== Large ribosomal subunit protein uL2cz/uL2cy (rpl2-A) in Oryza sativa ==

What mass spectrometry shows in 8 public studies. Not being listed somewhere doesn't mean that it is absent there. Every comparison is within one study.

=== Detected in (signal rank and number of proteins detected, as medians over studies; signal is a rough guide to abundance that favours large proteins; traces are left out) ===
  leaf [#530 of 3800 (6 studies, 230 to 1800)]
  seedling [#600 of 4200 (1 study)]
  shoot (Oryza sativa with Rhizoctonia solani) [#1400 of 4300 (1 study)]
  shoot [#1500 of 4300 (1 study)]

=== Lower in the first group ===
  leaves of greenhouse-grown Oryza sativa cv. Nipponbare plants | Schizotetranychus oryzae infestation vs control | 2.1-fold (n=3)

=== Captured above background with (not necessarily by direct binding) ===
  pull-downs from native extracts of 2-week-old rice seedlings | pull-down from GPX1-overexpressing line vs wild type | 14-fold (n=3)